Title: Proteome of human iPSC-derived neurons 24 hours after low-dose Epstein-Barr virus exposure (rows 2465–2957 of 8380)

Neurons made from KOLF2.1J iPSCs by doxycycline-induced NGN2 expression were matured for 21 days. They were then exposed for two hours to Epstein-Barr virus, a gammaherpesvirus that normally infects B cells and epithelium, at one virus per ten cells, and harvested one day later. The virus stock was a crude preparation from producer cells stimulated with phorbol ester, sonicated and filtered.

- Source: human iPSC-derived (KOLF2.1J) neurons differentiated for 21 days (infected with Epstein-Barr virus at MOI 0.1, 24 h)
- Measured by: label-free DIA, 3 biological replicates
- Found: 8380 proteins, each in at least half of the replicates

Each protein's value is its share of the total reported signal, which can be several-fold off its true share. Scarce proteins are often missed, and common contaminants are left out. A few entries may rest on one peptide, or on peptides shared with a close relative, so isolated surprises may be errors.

Gene name,Protein,Abundance (ppm)
TRAPPC3,Trafficking protein particle complex subunit 3,35
MTREX,Exosome RNA helicase MTR4,35
MRPS33,Small ribosomal subunit protein mS33,35
TBCEL,Tubulin-specific chaperone cofactor E-like protein,35
ATPAF1,ATP synthase mitochondrial F1 complex assembly factor 1,35
TPPP3,Tubulin polymerization-promoting protein family member 3,35
MCM3,DNA replication licensing factor MCM3,35
CNN2,Calponin-2,35
DAPK1,Death-associated protein kinase 1,35
RFK,Riboflavin kinase,35
RRP12,RRP12-like protein,35
PGAP1,GPI inositol-deacylase,35
NDUFC2,NADH dehydrogenase [ubiquinone] 1 subunit C2,35
HTRA3/HTRA2,Serine protease HTRA3,35
FAHD2A/FAHD2B,"Oxaloacetate tautomerase FAHD2A, mitochondrial",35
OPA3,Optic atrophy 3 protein,35
DIS3,Exosome complex exonuclease RRP44,35
GTPBP4,GTP-binding protein 4,35
ARHGEF12,Rho guanine nucleotide exchange factor 12,35
AHCYL1,S-adenosylhomocysteine hydrolase-like protein 1,35
SUPV3L1,"ATP-dependent RNA helicase SUPV3L1, mitochondrial",35
UNC13B,Protein unc-13 homolog B,35
EEFSEC,Selenocysteine-specific elongation factor,35
TMOD1,Tropomodulin-1,35
SNRPB2,U2 small nuclear ribonucleoprotein B'',35
VPS53,Vacuolar protein sorting-associated protein 53 homolog,35
USP12,Ubiquitin carboxyl-terminal hydrolase 12,35
SCN3B,Sodium channel regulatory subunit beta-3,35
FECH,"Ferrochelatase, mitochondrial",35
CSRP1,Cysteine and glycine-rich protein 1,35
MRPS25,Small ribosomal subunit protein mS25,35
MRPL17,Large ribosomal subunit protein bL17m,35
KATNB1,Katanin p80 WD40 repeat-containing subunit B1,35
HMOX2,Heme oxygenase 2,35
GPM6A,Neuronal membrane glycoprotein M6-a,35
OSBPL11,Oxysterol-binding protein-related protein 11,35
MRPL9,Large ribosomal subunit protein bL9m,35
NDUFA2,NADH dehydrogenase [ubiquinone] 1 alpha subcomplex subunit 2,35
FN3KRP,Ketosamine-3-kinase,35
GLMN,Glomulin,35
FRK,Tyrosine-protein kinase FRK,35
CCDC47,PAT complex subunit CCDC47,35
HIP1R,Huntingtin-interacting protein 1-related protein,35
RIMS2,Regulating synaptic membrane exocytosis protein 2,35
NECAB2,N-terminal EF-hand calcium-binding protein 2,35
PTP4A1,Protein tyrosine phosphatase type IVA 1,35
NRCAM,Neuronal cell adhesion molecule,35
MEX3B/MEX3C/MEX3D/…,RNA-binding protein MEX3B,35
SMARCD1,SWI/SNF-related matrix-associated actin-dependent regulator of chromatin subfamily D member 1,35
UQCC1,Ubiquinol-cytochrome c reductase complex assembly factor 1,35
VPS26C,Vacuolar protein sorting-associated protein 26C,35
CCZ1B/CCZ1,Vacuolar fusion protein CCZ1 homolog B,35
TMEM160,Transmembrane protein 160,35
LIN7C,Protein lin-7 homolog C,35
SRPRA,Signal recognition particle receptor subunit alpha,35
MCM2,DNA replication licensing factor MCM2,34
PPP4R1,Serine/threonine-protein phosphatase 4 regulatory subunit 1,34
MRPL45,Large ribosomal subunit protein mL45,34
RMDN1,Regulator of microtubule dynamics protein 1,34
STX7,Syntaxin-7,34
VPS33B,Vacuolar protein sorting-associated protein 33B,34
SULF2,Extracellular sulfatase Sulf-2,34
SH3GLB2,Endophilin-B2,34
RALBP1,RalA-binding protein 1,34
AK2,"Adenylate kinase 2, mitochondrial",34
CTIF,CBP80/20-dependent translation initiation factor,34
DOCK3,Dedicator of cytokinesis protein 3,34
STK32C,Serine/threonine-protein kinase 32C,34
ALG9,"Alpha-1,2-mannosyltransferase ALG9",34
CAMSAP3,Calmodulin-regulated spectrin-associated protein 3,34
VRK1,Serine/threonine-protein kinase VRK1,34
ASPSCR1,Tether containing UBX domain for GLUT4,34
DYRK1A/DYRK1B,Dual specificity tyrosine-phosphorylation-regulated kinase 1A,34
THUMPD1,THUMP domain-containing protein 1,34
TACO1,Translational activator of cytochrome c oxidase 1,34
ARHGEF2,Rho guanine nucleotide exchange factor 2,34
SCRN3,Secernin-3,34
ACO1,Cytoplasmic aconitate hydratase,34
MRPL44,Large ribosomal subunit protein mL44,34
NACAD,NAC-alpha domain-containing protein 1,34
C11orf54,Ester hydrolase C11orf54,34
ENO3,Beta-enolase,34
SKIC2,Superkiller complex protein 2,34
PGM3,Phosphoacetylglucosamine mutase,34
TDRKH,Tudor and KH domain-containing protein,34
TOR1AIP1,Torsin-1A-interacting protein 1,34
SPOCK2,Testican-2,34
PUDP,Pseudouridine-5'-phosphatase,34
AGRN,Agrin,34
MRTO4,mRNA turnover protein 4 homolog,34
TP53I3,Quinone oxidoreductase PIG3,34
PPIF,"Peptidyl-prolyl cis-trans isomerase F, mitochondrial",34
SEMA3D,Semaphorin-3D,34
SUPT5H,Transcription elongation factor SPT5,34
CALU,Calumenin,34
LCLAT1,Lysocardiolipin acyltransferase 1,34
TOMM40L,Mitochondrial import receptor subunit TOM40B,34
TJP1,Tight junction protein 1,34
STK24/STK26,Serine/threonine-protein kinase 24,34
EMD,Emerin,34
OXA1L,Mitochondrial inner membrane protein OXA1L,34
TIMM17B,Mitochondrial import inner membrane translocase subunit Tim17-B,34
SMAD4,Mothers against decapentaplegic homolog 4,34
CLGN,Calmegin,33
TNIK,TRAF2 and NCK-interacting protein kinase,33
PLXNB1,Plexin-B1,33
POGZ,Pogo transposable element with ZNF domain,33
RMC1,Regulator of MON1-CCZ1 complex,33
CHMP1B,Charged multivesicular body protein 1b,33
ACADSB,"Short/branched chain specific acyl-CoA dehydrogenase, mitochondrial",33
CLVS2,Clavesin-2,33
RALGAPA1,Ral GTPase-activating protein subunit alpha-1,33
BLVRB,Flavin reductase (NADPH),33
TRAPPC5,Trafficking protein particle complex subunit 5,33
GORASP2,Golgi reassembly-stacking protein 2,33
RAPGEF1,Rap guanine nucleotide exchange factor 1,33
COPS8,COP9 signalosome complex subunit 8,33
ILK,Scaffold protein ILK,33
RHOT2,Mitochondrial Rho GTPase 2,33
MAP4K5,Mitogen-activated protein kinase kinase kinase kinase 5,33
ELP1,Elongator complex protein 1,33
MTA1,Metastasis-associated protein MTA1,33
FAM162A,Protein FAM162A,33
CRBN,Protein cereblon,33
GOLT1B,Vesicle transport protein GOT1B,33
VSNL1,Visinin-like protein 1,33
PTS,6-pyruvoyl tetrahydrobiopterin synthase,33
LRPAP1,Alpha-2-macroglobulin receptor-associated protein,33
UBP1,Upstream-binding protein 1,33
MRPS16,Small ribosomal subunit protein bS16m,33
RAB4B,Ras-related protein Rab-4B,33
SEC23IP,SEC23-interacting protein,33
RPF2,Ribosome production factor 2 homolog,33
PEA15,Astrocytic phosphoprotein PEA-15,33
NUDT4B/NUDT4,Diphosphoinositol polyphosphate phosphohydrolase NUDT4B,33
DMTN,Dematin,33
ADAP1,Arf-GAP with dual PH domain-containing protein 1,33
SUOX,"Sulfite oxidase, mitochondrial",33
RP2,Protein XRP2,33
RPA1,Replication protein A 70 kDa DNA-binding subunit,33
CHMP6,Charged multivesicular body protein 6,33
ARIH2,E3 ubiquitin-protein ligase ARIH2,33
RPS6KB1,Ribosomal protein S6 kinase beta-1,33
SCRIB,Protein scribble homolog,33
GRPEL1,"GrpE protein homolog 1, mitochondrial",33
CC2D1A,Coiled-coil and C2 domain-containing protein 1A,33
EXOC8,Exocyst complex component 8,33
SRPK2,SRSF protein kinase 2,33
TXNL4A,Thioredoxin-like protein 4A,33
SELENOT,Thioredoxin reductase-like selenoprotein T,33
EIF4E2,Eukaryotic translation initiation factor 4E type 2,33
PRPF38B,Pre-mRNA-splicing factor 38B,33
AP3S2,AP-3 complex subunit sigma-2,33
SLC12A5,Solute carrier family 12 member 5,33
SGPL1,Sphingosine-1-phosphate lyase 1,33
ERAP1,Endoplasmic reticulum aminopeptidase 1,33
NF1,Neurofibromin,33
CYRIA,CYFIP-related Rac1 interactor A,33
ITGA7,Integrin alpha-7,32
TMLHE,"Trimethyllysine dioxygenase, mitochondrial",32
EIF2AK2,"Interferon-induced, double-stranded RNA-activated protein kinase",32
PDE10A,"cAMP and cAMP-inhibited cGMP 3',5'-cyclic phosphodiesterase 10A",32
MTAP,S-methyl-5'-thioadenosine phosphorylase,32
MRPL46,Large ribosomal subunit protein mL46,32
WDFY3,WD repeat and FYVE domain-containing protein 3,32
DNAJB5,DnaJ homolog subfamily B member 5,32
MRPS2,Small ribosomal subunit protein uS2m,32
MRPL21,Large ribosomal subunit protein bL21m,32
FAAH,Fatty-acid amide hydrolase 1,32
TMEFF2,Tomoregulin-2,32
ANKS1A,Ankyrin repeat and SAM domain-containing protein 1A,32
MEST,Mesoderm-specific transcript homolog protein,32
CPSF3,Cleavage and polyadenylation specificity factor subunit 3,32
DNAJC13,DnaJ homolog subfamily C member 13,32
MT-ND5,NADH-ubiquinone oxidoreductase chain 5,32
TSC2,Tuberin,32
ABCB7,"Iron-sulfur clusters transporter ABCB7, mitochondrial",32
DCBLD2,"Discoidin, CUB and LCCL domain-containing protein 2",32
PSMD10,26S proteasome non-ATPase regulatory subunit 10,32
POLR2B,DNA-directed RNA polymerase II subunit RPB2,32
ATG3,Ubiquitin-like-conjugating enzyme ATG3,32
PPP6C,Serine/threonine-protein phosphatase 6 catalytic subunit,32
NOL9,Polynucleotide 5'-hydroxyl-kinase NOL9,32
HTT,Huntingtin,32
RNF214,RING finger protein 214,32
LDAH,Lipid droplet-associated hydrolase,32
NDUFS8,"NADH dehydrogenase [ubiquinone] iron-sulfur protein 8, mitochondrial",32
PRP4K,Serine/threonine-protein kinase PRP4 homolog,32
MYBBP1A,Myb-binding protein 1A,32
MBOAT7,Membrane-bound acylglycerophosphatidylinositol O-acyltransferase MBOAT7,32
PTK2,Focal adhesion kinase 1,32
KDM3B,Lysine-specific demethylase 3B,32
ANKRD13A,Ankyrin repeat domain-containing protein 13A,32
YARS2,"Tyrosine--tRNA ligase, mitochondrial",32
EMC2,ER membrane protein complex subunit 2,32
PDPR,"Pyruvate dehydrogenase phosphatase regulatory subunit, mitochondrial",32
DRG2,Developmentally-regulated GTP-binding protein 2,32
WDFY1,WD repeat and FYVE domain-containing protein 1,32
CELF4,CUGBP Elav-like family member 4,32
ATG7,Ubiquitin-like modifier-activating enzyme ATG7,32
GBE1,"1,4-alpha-glucan-branching enzyme",32
MTFR1L,Mitochondrial fission regulator 1-like,32
MCAM,Cell surface glycoprotein MUC18,32
PIGU,GPI-anchor transamidase component PIGU,32
CHAMP1,Chromosome alignment-maintaining phosphoprotein 1,32
NECTIN2,Nectin-2,32
YLPM1,YLP motif-containing protein 1,32
PICK1,PRKCA-binding protein,32
UCHL3,Ubiquitin carboxyl-terminal hydrolase isozyme L3,32
FRY,Protein furry homolog,32
ALG1,Chitobiosyldiphosphodolichol beta-mannosyltransferase,32
ITPK1,Inositol-tetrakisphosphate 1-kinase,32
PLGRKT,Plasminogen receptor (KT),32
TOM1,Target of Myb1 membrane trafficking protein,31
SERPINB7,Serpin B7,31
RAPGEF6,Rap guanine nucleotide exchange factor 6,31
VAV3,Guanine nucleotide exchange factor VAV3,31
ATXN3,Ataxin-3,31
PTEN,"Phosphatidylinositol 3,4,5-trisphosphate 3-phosphatase and dual-specificity protein phosphatase PTEN",31
TLE1/TLE4,Transducin-like enhancer protein 1,31
APPL1,DCC-interacting protein 13-alpha,31
SSBP3/SSBP2/SSBP4,Single-stranded DNA-binding protein 3,31
SLC5A7,High affinity choline transporter 1,31
RBMXL1,"RNA binding motif protein, X-linked-like-1",31
BCKDHB,"2-oxoisovalerate dehydrogenase subunit beta, mitochondrial",31
POLR1C,DNA-directed RNA polymerases I and III subunit RPAC1,31
PES1,Pescadillo homolog,31
FAM120B,Constitutive coactivator of peroxisome proliferator-activated receptor gamma,31
MRPL18,Large ribosomal subunit protein uL18m,31
PLEKHD1,Pleckstrin homology domain-containing family D member 1,31
SDR39U1,Epimerase family protein SDR39U1,31
ARSB,Arylsulfatase B,31
PTBP3/PTBP1,Polypyrimidine tract-binding protein 3,31
PI4K2A,Phosphatidylinositol 4-kinase type 2-alpha,31
PSPH,Phosphoserine phosphatase,31
ATPAF2,ATP synthase mitochondrial F1 complex assembly factor 2,31
CTSC,Dipeptidyl peptidase 1,31
RAPGEF3/RAPGEF4,Rap guanine nucleotide exchange factor 3,31
GET1,Guided entry of tail-anchored proteins factor 1,31
L2HGDH,"L-2-hydroxyglutarate dehydrogenase, mitochondrial",31
RANBP2/RGPD5/RGPD8,E3 SUMO-protein ligase RanBP2,31
G6PC3,Glucose-6-phosphatase 3,31
RPA2,Replication protein A 32 kDa subunit,31
BABAM2,BRISC and BRCA1-A complex member 2,31
GGA3,ADP-ribosylation factor-binding protein GGA3,31
CYFIP1,Cytoplasmic FMR1-interacting protein 1,31
SLC25A20,Mitochondrial carnitine/acylcarnitine carrier protein,31
WDR5,WD repeat-containing protein 5,31
AGO4/AGO2/AGO1/…,Protein argonaute-4,31
NBAS,NBAS subunit of NRZ tethering complex,31
BPNT2,"Golgi-resident adenosine 3',5'-bisphosphate 3'-phosphatase",31
SAFB2,Scaffold attachment factor B2,31
RMND1,Required for meiotic nuclear division protein 1 homolog,31
TMEM256,Transmembrane protein 256,31
C2CD4C,C2 calcium-dependent domain-containing protein 4C,31
TAOK2/TAOK1,Serine/threonine-protein kinase TAO2,31
TBCK,TBC domain-containing protein kinase-like protein,31
NUDCD2,NudC domain-containing protein 2,31
PCDH1,Protocadherin-1,31
CPSF1,Cleavage and polyadenylation specificity factor subunit 1,31
SARS2,"Serine--tRNA ligase, mitochondrial",31
PACS2,Phosphofurin acidic cluster sorting protein 2,31
TBC1D9B,TBC1 domain family member 9B,31
GRSF1,G-rich sequence factor 1,31
ARMT1,Damage-control phosphatase ARMT1,31
IFIT5,Interferon-induced protein with tetratricopeptide repeats 5,31
SQLE,Squalene monooxygenase,31
TCF25,Ribosome quality control complex subunit TCF25,31
EFR3B,Protein EFR3 homolog B,31
TTC9,Tetratricopeptide repeat protein 9A,31
R3HCC1,R3H and coiled-coil domain-containing protein 1,31
HSPBP1,Hsp70-binding protein 1,31
RAB30,Ras-related protein Rab-30,31
BAG5,BAG family molecular chaperone regulator 5,31
MRPS15,Small ribosomal subunit protein uS15m,30
APBA1/APBA2,Amyloid-beta A4 precursor protein-binding family A member 1,30
EXOSC4,Exosome complex component RRP41,30
SFMBT1,Scm-like with four MBT domains protein 1,30
PRRC2A,Protein PRRC2A,30
LIN7A,Protein lin-7 homolog A,30
MPRIP,Myosin phosphatase Rho-interacting protein,30
USP39,Ubiquitin carboxyl-terminal hydrolase 39,30
ARL15,ADP-ribosylation factor-like protein 15,30
ERMP1,Endoplasmic reticulum metallopeptidase 1,30
SNW1,SNW domain-containing protein 1,30
EFL1,Elongation factor-like GTPase 1,30
CZIB,CXXC motif containing zinc binding protein,30
BCAR1,Breast cancer anti-estrogen resistance protein 1,30
SAMD14,Sterile alpha motif domain-containing protein 14,30
ISL1,Insulin gene enhancer protein ISL-1,30
PNPLA8,Calcium-independent phospholipase A2-gamma,30
MRPS14,Small ribosomal subunit protein uS14m,30
BRD3,Bromodomain-containing protein 3,30
DOCK11,Dedicator of cytokinesis protein 11,30
WBP11,WW domain-binding protein 11,30
ARMCX2,Armadillo repeat-containing X-linked protein 2,30
PCDHB3/PCDHB2,Protocadherin beta-3,30
MTA2,Metastasis-associated protein MTA2,30
UBE2L6,Ubiquitin/ISG15-conjugating enzyme E2 L6,30
HEXA,Beta-hexosaminidase subunit alpha,30
MORC2,ATPase MORC2,30
PTPN5,Tyrosine-protein phosphatase non-receptor type 5,30
NAPG,Gamma-soluble NSF attachment protein,30
PPM1F,Protein phosphatase 1F,30
SMC1A,Structural maintenance of chromosomes protein 1A,30
PRCP,Lysosomal Pro-X carboxypeptidase,30
NUP54,Nucleoporin p54,30
NDRG1,Protein NDRG1,30
PELO,Protein pelota homolog,30
RBM26,RNA-binding protein 26,30
GABBR1,Gamma-aminobutyric acid type B receptor subunit 1,30
NTMT1,N-terminal Xaa-Pro-Lys N-methyltransferase 1,30
SEMA6D,Semaphorin-6D,30
WDR13,WD repeat-containing protein 13,30
CLPTM1L,Lipid scramblase CLPTM1L,30
GOLGA2,Golgin subfamily A member 2,30
IGFBPL1,Insulin-like growth factor-binding protein-like 1,30
YIF1A,Protein YIF1A,30
TMEM132E,Transmembrane protein 132E,30
WDR26,WD repeat-containing protein 26,30
LRRC8A,Volume-regulated anion channel subunit LRRC8A,30
DNAJC7,DnaJ homolog subfamily C member 7,30
CNTNAP5,Contactin-associated protein-like 5,30
TBC1D17,TBC1 domain family member 17,30
SMCHD1,Structural maintenance of chromosomes flexible hinge domain-containing protein 1,30
GLUL,Glutamine synthetase,30
GLYR1,Cytokine-like nuclear factor N-PAC,30
MDGA1,MAM domain-containing glycosylphosphatidylinositol anchor protein 1,30
GABBR2,Gamma-aminobutyric acid type B receptor subunit 2,30
ARMC8,Armadillo repeat-containing protein 8,30
VKORC1,Vitamin K epoxide reductase complex subunit 1,30
PLXNA3,Plexin-A3,30
ADNP,Activity-dependent neuroprotector homeobox protein,30
KRT18,"Keratin, type I cytoskeletal 18",30
PRTFDC1,Phosphoribosyltransferase domain-containing protein 1,30
SORBS2,Sorbin and SH3 domain-containing protein 2,30
YIPF5,Protein YIPF5,30
PPM1L,Protein phosphatase 1L,30
ARL4C,ADP-ribosylation factor-like protein 4C,30
GMIP,GEM-interacting protein,30
GMPPA,Mannose-1-phosphate guanylyltransferase regulatory subunit alpha,30
PDE4B,"3',5'-cyclic-AMP phosphodiesterase 4B",30
OXR1,Oxidation resistance protein 1,30
PLA2G15,Lysosomal phospholipase A and acyltransferase,30
USP32,Ubiquitin carboxyl-terminal hydrolase 32,30
FAM117B,Protein FAM117B,29
DNMT3A,DNA (cytosine-5)-methyltransferase 3A,29
UBR1,E3 ubiquitin-protein ligase UBR1,29
TRMT112,Multifunctional methyltransferase subunit TRM112-like protein,29
CHCHD3,MICOS complex subunit MIC19,29
NUP88,Nuclear pore complex protein Nup88,29
MRPS23,Small ribosomal subunit protein mS23,29
TBPL1,TATA box-binding protein-like 1,29
ATP2C1,Calcium-transporting ATPase type 2C member 1,29
TCP11L1,T-complex protein 11-like protein 1,29
PCYT1A,Choline-phosphate cytidylyltransferase A,29
HMGN2/HMGN4,Non-histone chromosomal protein HMG-17,29
MECR,"Enoyl-[acyl-carrier-protein] reductase, mitochondrial",29
SEC23B,Protein transport protein Sec23B,29
TPR,Nucleoprotein TPR,29
SPG7,Mitochondrial inner membrane m-AAA protease component paraplegin,29
POLR2E,"DNA-directed RNA polymerases I, II, and III subunit RPABC1",29
LRRFIP2,Leucine-rich repeat flightless-interacting protein 2,29
YIF1B,Protein YIF1B,29
PRPSAP1,Phosphoribosyl pyrophosphate synthase-associated protein 1,29
NAA35,"N-alpha-acetyltransferase 35, NatC auxiliary subunit",29
SLC7A6,Y+L amino acid transporter 2,29
ABCF2,ATP-binding cassette sub-family F member 2,29
AP3M2,AP-3 complex subunit mu-2,29
NEMF,Ribosome quality control complex subunit NEMF,29
NCK1,SH2/SH3 adapter protein NCK1,29
THEM6,Protein THEM6,29
GRWD1,Glutamate-rich WD repeat-containing protein 1,29
RIMS3,Regulating synaptic membrane exocytosis protein 3,29
CCNY,Cyclin-Y,29
PEX5L,PEX5-related protein,29
MLYCD,"Malonyl-CoA decarboxylase, mitochondrial",29
MINPP1,Multiple inositol polyphosphate phosphatase 1,29
ATP2B2,Plasma membrane calcium-transporting ATPase 2,29
CCDC22,Coiled-coil domain-containing protein 22,29
GNL3,Guanine nucleotide-binding protein-like 3,29
KIFBP,KIF-binding protein,29
RAI14,Ankycorbin,29
LPCAT4,Lysophospholipid acyltransferase LPCAT4,29
AMER2,APC membrane recruitment protein 2,29
UBASH3A,Ubiquitin-associated and SH3 domain-containing protein A,29
JAM3,Junctional adhesion molecule C,29
LSM7,U6 snRNA-associated Sm-like protein LSm7,29
PIP4P1,"Type 1 phosphatidylinositol 4,5-bisphosphate 4-phosphatase",29
ADGRL2,Adhesion G protein-coupled receptor L2,29
GTF3C1,General transcription factor 3C polypeptide 1,29
NKIRAS2,NF-kappa-B inhibitor-interacting Ras-like protein 2,29
RNGTT,mRNA-capping enzyme,29
PHF14,PHD finger protein 14,29
MTMR7,Phosphatidylinositol-3-phosphate phosphatase MTMR7,29
KBTBD6/KBTBD7,Kelch repeat and BTB domain-containing protein 6,29
SLC38A1,Sodium-coupled neutral amino acid symporter 1,29
GRM2,Metabotropic glutamate receptor 2,29
COX5A,"Cytochrome c oxidase subunit 5A, mitochondrial",29
KLHL42,Kelch-like protein 42,29
THOC2,THO complex subunit 2,29
PURA,Transcriptional activator protein Pur-alpha,29
POLR2A,DNA-directed RNA polymerase II subunit RPB1,29
RRAGC,Ras-related GTP-binding protein C,29
ITM2C,Integral membrane protein 2C,29
KALRN,Kalirin,29
SVOP,Synaptic vesicle 2-related protein,29
VPS8,Vacuolar protein sorting-associated protein 8 homolog,29
PDZRN3,E3 ubiquitin-protein ligase PDZRN3,29
PDS5B,Sister chromatid cohesion protein PDS5 homolog B,28
SUN2,SUN domain-containing protein 2,28
SYT13,Synaptotagmin-13,28
RPRD1B,Regulation of nuclear pre-mRNA domain-containing protein 1B,28
CLINT1,Clathrin interactor 1,28
JPT1,Jupiter microtubule associated homolog 1,28
PDE1B,"Dual specificity calcium/calmodulin-dependent 3',5'-cyclic nucleotide phosphodiesterase 1B",28
XKR7,XK-related protein 7,28
ACOT8,Acyl-coenzyme A thioesterase 8,28
POLDIP3,Polymerase delta-interacting protein 3,28
TRAPPC9,Trafficking protein particle complex subunit 9,28
MAGI1,"Membrane-associated guanylate kinase, WW and PDZ domain-containing protein 1",28
KIF16B,Kinesin-like protein KIF16B,28
IAH1,Isoamyl acetate-hydrolyzing esterase 1 homolog,28
VPS50,Syndetin,28
CCDC88A,Girdin,28
PRDX4,Peroxiredoxin-4,28
CUL4A,Cullin-4A,28
HCN3/HCN1/HCN4,Potassium/sodium hyperpolarization-activated cyclic nucleotide-gated channel 3,28
MRPS30,Large ribosomal subunit protein mL65,28
POMK,Protein O-mannose kinase,28
NUP85,Nuclear pore complex protein Nup85,28
WASF3,Actin-binding protein WASF3,28
ALK,ALK tyrosine kinase receptor,28
TTYH3,Protein tweety homolog 3,28
ABCA3,Phospholipid-transporting ATPase ABCA3,28
ADGRG2,Adhesion G-protein coupled receptor G2,28
GPC1,Glypican-1,28
COX6B1,Cytochrome c oxidase subunit 6B1,28
UBXN4,UBX domain-containing protein 4,28
CAPNS2/CAPNS1,Calpain small subunit 2,28
ITGA9,Integrin alpha-9,28
PRPF4,U4/U6 small nuclear ribonucleoprotein Prp4,28
TMEM70,"Transmembrane protein 70, mitochondrial",28
TSPAN18,Tetraspanin-18,28
MRPL34,Large ribosomal subunit protein bL34m,28
TRAPPC2L,Trafficking protein particle complex subunit 2-like protein,28
HABP4,Intracellular hyaluronan-binding protein 4,28
SLC9A6,Sodium/hydrogen exchanger 6,28
NDUFB7,NADH dehydrogenase [ubiquinone] 1 beta subcomplex subunit 7,28
EXD2,Exonuclease 3'-5' domain-containing protein 2,28
UBE2G1,Ubiquitin-conjugating enzyme E2 G1,28
NISCH,Nischarin,28
EPPK1,Epiplakin,28
SORT1,Sortilin,28
BCL2L13,Bcl-2-like protein 13,28
SLC8A1,Sodium/calcium exchanger 1,28
DHTKD1,2-oxoadipate dehydrogenase complex component E1,28
NUP133,Nuclear pore complex protein Nup133,28
CDK11B/CDK11A,Cyclin-dependent kinase 11B,28
PXN,Paxillin,28
NLGN3,Neuroligin-3,28
PI4KA,Phosphatidylinositol 4-kinase alpha,28
BDNF,Neurotrophic factor BDNF precursor form,28
OSBPL6,Oxysterol-binding protein-related protein 6,28
IWS1,Protein IWS1 homolog,28
TAF15,TATA-binding protein-associated factor 2N,28
HSPA14,Heat shock 70 kDa protein 14,28
COG6,Conserved oligomeric Golgi complex subunit 6,28
PRXL2B,Prostamide/prostaglandin F synthase,28
ACTR3B/ACTR3C,Actin-related protein 3B,28
MTX1,Metaxin-1,28
SPAG9,C-Jun-amino-terminal kinase-interacting protein 4,28
FBXO44,F-box only protein 44,28
TXNRD2,"Thioredoxin reductase 2, mitochondrial",28
SKIC3,Superkiller complex protein 3,28
BABAM1,BRISC and BRCA1-A complex member 1,27
TAB1,TGF-beta-activated kinase 1 and MAP3K7-binding protein 1,27
PRRC2C,Protein PRRC2C,27
POGLUT1,Protein O-glucosyltransferase 1,27
PIP4K2C,Phosphatidylinositol 5-phosphate 4-kinase type-2 gamma,27
MICALL1,MICAL-like protein 1,27
MT-ND4,NADH-ubiquinone oxidoreductase chain 4,27
KLC4,Kinesin light chain 4,27
SNX24/SNX22,Sorting nexin-24,27
MRPL20,Large ribosomal subunit protein bL20m,27
MYO6,Unconventional myosin-VI,27
ANOS1,Anosmin-1,27
POLR2H,"DNA-directed RNA polymerases I, II, and III subunit RPABC3",27
MCU,"Calcium uniporter protein, mitochondrial",27
COMTD1,Catechol O-methyltransferase domain-containing protein 1,27
FBXL16,F-box/LRR-repeat protein 16,27
MFGE8,Lactadherin,27
KDELR1,ER lumen protein-retaining receptor 1,27